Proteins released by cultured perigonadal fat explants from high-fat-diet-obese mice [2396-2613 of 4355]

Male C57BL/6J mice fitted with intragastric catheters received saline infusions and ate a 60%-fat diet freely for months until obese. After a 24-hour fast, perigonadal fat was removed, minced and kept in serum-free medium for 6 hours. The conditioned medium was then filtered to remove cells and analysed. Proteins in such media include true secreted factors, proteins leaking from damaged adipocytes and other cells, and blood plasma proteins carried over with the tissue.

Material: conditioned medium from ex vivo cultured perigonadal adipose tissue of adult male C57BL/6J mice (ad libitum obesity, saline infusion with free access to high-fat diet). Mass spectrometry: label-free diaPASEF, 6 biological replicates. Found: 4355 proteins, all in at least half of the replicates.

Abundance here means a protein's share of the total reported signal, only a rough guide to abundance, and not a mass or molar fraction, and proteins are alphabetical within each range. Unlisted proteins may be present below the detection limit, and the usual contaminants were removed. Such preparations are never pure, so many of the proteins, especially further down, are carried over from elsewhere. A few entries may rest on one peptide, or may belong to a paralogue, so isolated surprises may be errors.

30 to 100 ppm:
symbol	protein_id	protein	usual_location
Aagab	Q8R2R3	Alpha- and gamma-adaptin-binding protein p34	cytoplasm and cytosol
Aida	Q8C4Q6	Axin interactor, dorsalization-associated protein	
Aifm2	Q8BUE4	Ferroptosis suppressor protein 1	lipid droplet and cell membrane
Aimp2	Q8R010	Aminoacyl tRNA synthase complex-interacting multifunctional protein 2	cytoplasm and cytosol
Akr1e2	Q9DCT1	1,5-anhydro-D-fructose reductase	cytoplasm
Ap1s1	P61967	AP-1 complex subunit sigma-1A	Golgi and cytoplasmic vesicle membrane
Ap3s1	Q9DCR2	AP-3 complex subunit sigma-1	Golgi and cytoplasmic vesicle membrane
Apob	E9Q414	Apolipoprotein B-100	cytoplasm and secreted
Appl2	Q8K3G9	DCC-interacting protein 13-beta	early endosome membrane and nucleus
Arap1	Q4LDD4	Arf-GAP with Rho-GAP domain, ANK repeat and PH domain-containing protein 1	cytoplasm and Golgi
Arfgap3	Q9D8S3	ADP-ribosylation factor GTPase-activating protein 3	cytoplasm and Golgi
Arih2	Q9Z1K6	E3 ubiquitin-protein ligase ARIH2	nucleus and cytoplasm
Arl8b	Q9CQW2	ADP-ribosylation factor-like protein 8B	late endosome membrane and lysosome
Atg5	Q99J83	Autophagy protein 5	cytoplasm and preautophagosomal structure membrane
Atp2b4	Q6Q477	Plasma membrane calcium-transporting ATPase 4	membrane and cell projection
Atp5f1c	Q91VR2	ATP synthase F(1) complex subunit gamma, mitochondrial	mitochondrion
Atp6ap1	Q9R1Q9	V-type proton ATPase subunit S1	endoplasmic reticulum and cytoplasmic vesicle
Atp6v1c1	Q9Z1G3	V-type proton ATPase subunit C 1	cytoplasmic vesicle and secretory vesicle
Bag5	Q8CI32	BAG family molecular chaperone regulator 5	
Bnip1	Q6QD59	Vesicle transport protein SEC20	endoplasmic reticulum and mitochondrion
Borcs5	Q9D920	BLOC-1-related complex subunit 5	lysosome
Casp1	P29452	Caspase-1	cytoplasm and cell membrane
Cbfb	Q08024	Core-binding factor subunit beta	nucleus
Cbr3	Q8K354	Carbonyl reductase [NADPH] 3	cytoplasm
Cc2d1b	Q8BRN9	Coiled-coil and C2 domain-containing protein 1B	nucleus
Ccl9	P51670	C-C motif chemokine 9	secreted
Cd55	Q61475	Complement decay-accelerating factor, GPI-anchored	cell membrane
Cgnl1	Q6AW69	Cingulin-like protein 1	cell junction and tight junction
Ciapin1	Q8WTY4	Anamorsin	cytoplasm and nucleus
Clpp	O88696	ATP-dependent Clp protease proteolytic subunit, mitochondrial	mitochondrion
Col6a2	Q02788	Collagen alpha-2(VI) chain	secreted and extracellular space
Commd7	Q8BG94	COMM domain-containing protein 7	cytoplasmic vesicle
Coq8a	Q60936	Atypical kinase COQ8A, mitochondrial	mitochondrion
Cox5a	P12787	Cytochrome c oxidase subunit 5A, mitochondrial	mitochondrion
Cpe	Q00493	Carboxypeptidase E	cytoplasmic vesicle and secretory vesicle
Cpt2	P52825	Carnitine O-palmitoyltransferase 2, mitochondrial	mitochondrion
Cradd	O88843	Death domain-containing protein CRADD	cytoplasm and nucleus
Dedd	Q9Z1L3	Death effector domain-containing protein	cytoplasm and nucleus
Dek	Q7TNV0	Protein DEK	nucleus
Dmxl1	Q6PNC0	DmX-like protein 1	
Dok2	O70469	Docking protein 2	
Dpy30	Q99LT0	Protein dpy-30 homolog	nucleus and Golgi
Dtymk	P97930	Thymidylate kinase	
Dym	Q8CHY3	Dymeclin	cytoplasm and Golgi
Eci2	Q9WUR2	Enoyl-CoA delta isomerase 2	mitochondrion and peroxisome
Efnb2	P52800	Ephrin-B2	cell membrane and cell junction
Ehbp1l1	Q99MS7	EH domain-binding protein 1-like protein 1	endosome and recycling endosome
Eif4e3	Q9DBB5	Eukaryotic translation initiation factor 4E type 3	
Eif5b	Q05D44	Eukaryotic translation initiation factor 5B	cytoplasm
Emc8	O70378	ER membrane protein complex subunit 8	endoplasmic reticulum
Emilin2	Q8K482	EMILIN-2	secreted and extracellular space
Erap1	Q9EQH2	Endoplasmic reticulum aminopeptidase 1	endoplasmic reticulum
Exoc4	O35382	Exocyst complex component 4	midbody and midbody ring
Exosc4	Q921I9	Exosome complex component RRP41	cytoplasm and nucleus
Fahd1	Q8R0F8	Oxaloacetate tautomerase FAHD1, mitochondrial	mitochondrion and cytoplasm
FAM120A	Q6A0A9	Constitutive coactivator of PPAR-gamma-like protein 1	cytoplasm and cell membrane
Fam3c	Q91VU0	Protein FAM3C	secreted and cytoplasmic vesicle
Fkbp10	Q61576	Peptidyl-prolyl cis-trans isomerase FKBP10	endoplasmic reticulum
Fmod	P50608	Fibromodulin	secreted and extracellular space
Frmd8	Q3UFK8	FERM domain-containing protein 8	cytoplasm and cytosol
Gabarapl2	P60521	Gamma-aminobutyric acid receptor-associated protein-like 2	cytoplasmic vesicle and autophagosome
Galns	Q571E4	N-acetylgalactosamine-6-sulfatase	lysosome
Gbp3	Q61107	Guanylate-binding protein 3	cytoplasm and perinuclear region
Gga2	Q6P5E6	ADP-ribosylation factor-binding protein GGA2	Golgi and endosome membrane
Ggt5	Q9Z2A9	Glutathione hydrolase 5 proenzyme	membrane
Gk	Q64516	Glycerol kinase	mitochondrion and nucleus
Gng7	Q61016	Guanine nucleotide-binding protein G(I)/G(S)/G(O) subunit gamma-7	cell membrane
Gngt2	Q61017	Guanine nucleotide-binding protein G(I)/G(S)/G(O) subunit gamma-T2	cell membrane
Golph3	Q9CRA5	Golgi phosphoprotein 3	Golgi and mitochondrion
Gripap1	Q8VD04	GRIP1-associated protein 1	early endosome membrane and recycling endosome membrane
Habp2	Q8K0D2	Factor VII-activating protease	secreted
Hnrnpll	Q921F4	Heterogeneous nuclear ribonucleoprotein L-like	
Hspbp1	Q99P31	Hsp70-binding protein 1	
Hyou1	Q9JKR6	Hypoxia up-regulated protein 1	endoplasmic reticulum
Ifit3	Q64345	Interferon-induced protein with tetratricopeptide repeats 3	cytoplasm and mitochondrion
Igf2r	Q07113	Cation-independent mannose-6-phosphate receptor	Golgi and endosome membrane
Igfbp5	Q07079	Insulin-like growth factor-binding protein 5	secreted and cytoplasm
Ighv1-84	P06327	Immunoglobulin heavy variable 1-84	
Ikbkg	O88522	NF-kappa-B essential modulator	cytoplasm and nucleus
Il1rn	P25085	Interleukin-1 receptor antagonist protein	secreted and cytoplasm
Ipo4	Q8VI75	Importin-4	cytoplasm and nucleus
Itgbl1	Q8VDV0	Integrin beta-like protein 1	secreted
Ivns1abp	Q920Q8	Influenza virus NS1A-binding protein homolog	cytoplasm and cytoskeleton
Kgd4	Q9CQX8	Alpha-ketoglutarate dehydrogenase component 4	mitochondrion
Kif5c	P28738	Kinesin heavy chain isoform 5C	cytoplasm and cytoskeleton
Kifbp	Q6ZPU9	KIF-binding protein	cytoplasm and cytoskeleton
Ktn1	Q61595	Kinectin	endoplasmic reticulum
Lamp1	P11438	Lysosome-associated membrane glycoprotein 1	lysosome and endosome membrane
Lamtor5	Q9D1L9	Ragulator complex protein LAMTOR5	lysosome and cytoplasm
Lars1	Q8BMJ2	Leucine--tRNA ligase, cytoplasmic	cytoplasm
Lnpk	Q7TQ95	Endoplasmic reticulum junction formation protein lunapark	endoplasmic reticulum
Luc7l2	Q7TNC4	Putative RNA-binding protein Luc7-like 2	nucleus and nucleoplasm
Ly86	O88188	Lymphocyte antigen 86	secreted and extracellular space
Lyz1	P17897	Lysozyme C-1	secreted
Macrod1	Q922B1	ADP-ribose glycohydrolase MACROD1	nucleus
Map1lc3a	Q91VR7	Microtubule-associated protein 1 light chain 3 alpha	endomembrane system and cytoplasmic vesicle
Matn2	O08746	Matrilin-2	secreted
Mavs	Q8VCF0	Mitochondrial antiviral-signaling protein	mitochondrion and peroxisome
Mcee	Q9D1I5	Methylmalonyl-CoA epimerase, mitochondrial	mitochondrion
Mcrip1	Q3UGS4	Mapk-regulated corepressor-interacting protein 1	nucleus and cytoplasm
Mea1	Q64327	Male-enhanced antigen 1	
Mfap1a/Mfap1b	C0HKD8	Microfibrillar-associated protein 1A	nucleus
Mia3	Q8BI84	Transport and Golgi organization protein 1 homolog	endoplasmic reticulum
Mmrn2	A6H6E2	Multimerin-2	secreted and extracellular space
Mospd2	Q9CWP6	Motile sperm domain-containing protein 2	endoplasmic reticulum
Mpdz	Q8VBX6	Multiple PDZ domain protein	cell membrane and apical cell membrane
Mprip	P97434	Myosin phosphatase Rho-interacting protein	cytoplasm and cytoskeleton
Mt1	P02802	Metallothionein-1	
Mzb1	Q9D8I1	Marginal zone B- and B1-cell-specific protein	endoplasmic reticulum and secreted
Nadk	P58058	NAD kinase	
Naga	Q9QWR8	Alpha-N-acetylgalactosaminidase	lysosome
Ndufa2	Q9CQ75	NADH dehydrogenase [ubiquinone] 1 alpha subcomplex subunit 2	mitochondrion
Ndufc2	Q9CQ54	NADH dehydrogenase [ubiquinone] 1 subunit C2	mitochondrion
Nfia	Q02780	Nuclear factor 1 A-type	nucleus
Nhej1	Q3KNJ2	Non-homologous end-joining factor 1	nucleus and chromosome
Nrbp2	Q91V36	Nuclear receptor-binding protein 2	cytoplasm
Nudcd1	Q6PIP5	NudC domain-containing protein 1	cytoplasm and nucleus
Nudt12	Q9DCN1	NAD-capped RNA hydrolase NUDT12	cytoplasm and peroxisome
Nudt16l1	Q8VHN8	Tudor-interacting repair regulator protein	nucleus
Oga	Q9EQQ9	Protein O-GlcNAcase	cytoplasm and nucleus
P01629	P01629	Ig kappa chain V-II region 2S1.3	
P01723	P01723	Ig lambda-1 chain V region	
P01787	P01787	Ig heavy chain V regions TEPC 15/S107/HPCM1/HPCM2/HPCM3	
Pafah1b3	Q61205	Platelet-activating factor acetylhydrolase IB subunit alpha1	cytoplasm
Pcna	P17918	Proliferating cell nuclear antigen	nucleus
Pctp	P53808	Phosphatidylcholine transfer protein	cytoplasm
Pcyt1a	P49586	Choline-phosphate cytidylyltransferase A	cytoplasm and cytosol
Pcyt2	Q922E4	Ethanolamine-phosphate cytidylyltransferase	
Pdgfra	P26618	Platelet-derived growth factor receptor alpha	cell membrane and cell projection
Pdlim4	P70271	PDZ and LIM domain protein 4	cytoplasm and cytoskeleton
Pfkfb1	P70266	6-phosphofructo-2-kinase/fructose-2,6-bisphosphatase 1	
Pgrmc2	Q80UU9	Membrane-associated progesterone receptor component 2	membrane and nucleus
Pla2g15	Q8VEB4	Lysosomal phospholipase A and acyltransferase	secreted and lysosome
Plcb3	P51432	1-phosphatidylinositol 4,5-bisphosphate phosphodiesterase beta-3	cytoplasm and membrane
Plcg1	Q62077	1-phosphatidylinositol 4,5-bisphosphate phosphodiesterase gamma-1	cell projection and lamellipodium
Plek	Q9JHK5	Pleckstrin	
Plp2	Q9R1Q7	Proteolipid protein 2	membrane
Pmpcb	Q9CXT8	Mitochondrial-processing peptidase subunit beta	mitochondrion
Polr2e	Q80UW8	DNA-directed RNA polymerases I, II, and III subunit RPABC1	nucleus and nucleolus
Ppp1r12a	Q9DBR7	Protein phosphatase 1 regulatory subunit 12A	cytoplasm and cytoskeleton
Ppp1r12b	Q8BG95	Protein phosphatase 1 regulatory subunit 12B	cytoplasm and cytoskeleton
Ppp4r2	Q0VGB7	Serine/threonine-protein phosphatase 4 regulatory subunit 2	cytoplasm and cytoskeleton
Psmd10	Q9Z2X2	26S proteasome non-ATPase regulatory subunit 10	cytoplasm and nucleus
Pter	Q60866	N-acetyltaurine hydrolase	cytoplasm and cytosol
Ptk2	P34152	Focal adhesion kinase 1	cell junction and focal adhesion
Q9CYI0	Q9CYI0	Protein Njmu-R1	
Rab9a	Q9R0M6	Ras-related protein Rab-9A	cell membrane and endoplasmic reticulum
Rabac1	Q9Z0S9	Prenylated Rab acceptor protein 1	cell membrane and cytoplasm
Renbp	P82343	N-acylglucosamine 2-epimerase	
Rhoc	Q62159	Rho-related GTP-binding protein RhoC	cell membrane and cleavage furrow
Rnf181	Q9CY62	E3 ubiquitin-protein ligase RNF181	
Rp2	Q9EPK2	Protein XRP2	cell membrane and cell projection
Rpl10	Q6ZWV3	Large ribosomal subunit protein uL16	cytoplasm
Rpl21	O09167	Large ribosomal subunit protein eL21	cytoplasm and cytosol
Rpl26	P61255	Large ribosomal subunit protein uL24	cytoplasm
Rps17	P63276	Small ribosomal subunit protein eS17	cytoplasm and nucleus
Rps24	P62849	Small ribosomal subunit protein eS24	cytoplasm and nucleus
Rtn2	O70622	Reticulon-2	endoplasmic reticulum and sarcoplasmic reticulum membrane
Rufy1	Q8BIJ7	RUN and FYVE domain-containing protein 1	early endosome membrane
Sar1a	P36536	Small COPII coat GTPase SAR1A	endoplasmic reticulum and Golgi
Scly	Q9JLI6	Selenocysteine lyase	cytoplasm and cytosol
Scrib	Q80U72	Protein scribble homolog	cell membrane and cell junction
Scrn1	Q9CZC8	Secernin-1	cytoplasm
Sdsl	Q8R238	Serine dehydratase-like	
Sec23b	Q9D662	Protein transport protein Sec23B	cytoplasmic vesicle and copii-coated vesicle membrane
Serhl	Q9EPB5	Serine hydrolase-like protein	cytoplasm and perinuclear region
Serpinb2	P12388	Plasminogen activator inhibitor 2, macrophage	cytoplasm and secreted
Setd3	Q91WC0	Actin-histidine N-methyltransferase	cytoplasm and nucleus
Sf3a1	Q8K4Z5	Splicing factor 3A subunit 1	nucleus
Slc12a2	P55012	Solute carrier family 12 member 2	basolateral cell membrane
Slc1a5	P51912	Neutral amino acid transporter B(0)	cell membrane and melanosome
Smarca2	Q6DIC0	SWI/SNF-related matrix-associated actin-dependent regulator of chromatin subfamily A member 2	nucleus
Smoc2	Q8CD91	SPARC-related modular calcium-binding protein 2	secreted and extracellular space
Snca	O55042	Alpha-synuclein	cytoplasm and membrane
Snf8	Q9CZ28	Vacuolar-sorting protein SNF8	cytoplasm and endosome membrane
Sntb2	Q61235	Beta-2-syntrophin	membrane and cytoplasmic vesicle
Spink2	Q8BMY7	Serine protease inhibitor Kazal-type 2	secreted and cytoplasmic vesicle
Sra1	Q80VJ2	Steroid receptor RNA activator 1	nucleus and cytoplasm
Srpra	Q9DBG7	Signal recognition particle receptor subunit alpha	endoplasmic reticulum
Srsf9	Q9D0B0	Serine/arginine-rich splicing factor 9	nucleus
Stk3	Q9JI10	Serine/threonine-protein kinase 3	cytoplasm and nucleus
Strn	O55106	Striatin	cytoplasm and membrane
Strn4	P58404	Striatin-4	cytoplasm and membrane
Stx2	Q00262	Syntaxin-2	membrane
Svil	Q8K4L3	Supervillin	cell membrane and cytoplasm
Tatdn1	Q6P8M1	Deoxyribonuclease TATDN1	nucleus
Tcof1	O08784	Treacle protein	nucleus and nucleolus
Tjp2	Q9Z0U1	Tight junction protein 2	cell junction and adherens junction
Tma7	Q8K003	Translation machinery-associated protein 7	
Tmem33	Q9CR67	Transmembrane protein 33	endoplasmic reticulum and melanosome
Tmsb10	Q6ZWY8	Thymosin beta-10	cytoplasm and cytoskeleton
Tomm34	Q9CYG7	Mitochondrial import receptor subunit TOM34	cytoplasm and mitochondrion
Top2b	Q64511	DNA topoisomerase 2-beta	nucleus and nucleolus
Tpr	F6ZDS4	Nucleoprotein TPR	nucleus and nuclear pore complex
Tprkb	Q8QZZ7	EKC/KEOPS complex subunit Tprkb	cytoplasm and cytosol
Trim16	Q99PP9	Tripartite motif-containing protein 16	cytoplasm
Tsg101	Q61187	Tumor susceptibility gene 101 protein	cytoplasm and early endosome membrane
Txndc9	Q9CQ79	Thioredoxin domain-containing protein 9	cytoplasm and nucleus
Ube2j1	Q9JJZ4	Ubiquitin-conjugating enzyme E2 J1	endoplasmic reticulum
Ube2o	Q6ZPJ3	(E3-independent) E2 ubiquitin-conjugating enzyme UBE2O	cytoplasm and nucleus
Ubxn6	Q99PL6	UBX domain-containing protein 6	cytoplasm and cytosol
Uprt	B1AVZ0	Uracil phosphoribosyltransferase homolog	cytoplasm and nucleus
Urm1	Q9D2P4	Ubiquitin-related modifier 1	cytoplasm
Usp7	Q6A4J8	Ubiquitin carboxyl-terminal hydrolase 7	nucleus and cytoplasm
Vps33a	Q9D2N9	Vacuolar protein sorting-associated protein 33A	cytoplasmic vesicle and late endosome membrane
Wfs1	P56695	Wolframin	endoplasmic reticulum and cytoplasmic vesicle
Whamm	Q571B6	WASP homolog-associated protein with actin, membranes and microtubules	cytoplasm and endoplasmic reticulum
Xrcc5	P27641	X-ray repair cross-complementing protein 5	nucleus and nucleolus
Zc3hav1	Q3UPF5	Zinc finger CCCH-type antiviral protein 1	cytoplasm and nucleus
Znrd2	P56873	Protein ZNRD2	cytoplasm

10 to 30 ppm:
gene	protein_id	description	usual_location
Fubp1	Q91WJ8	Far upstream element-binding protein 1	nucleus
Gpm6a	P35802	Neuronal membrane glycoprotein M6-a	cell membrane and cell projection
Hdhd5	Q91WM2	Haloacid dehalogenase-like hydrolase domain-containing 5	
Kif13a	Q9EQW7	Kinesin-like protein KIF13A	Golgi and cytoplasm
Parp1	P11103	Poly [ADP-ribose] polymerase 1	chromosome and nucleus
Ric8a	Q3TIR3	Chaperone Ric-8A	cytoplasm and cell cortex
Sart3	Q9JLI8	Spliceosome associated factor 3, U4/U6 recycling protein	nucleus and nucleoplasm
Unc119	Q9Z2R6	Protein unc-119 homolog A	cytoplasm and cytoskeleton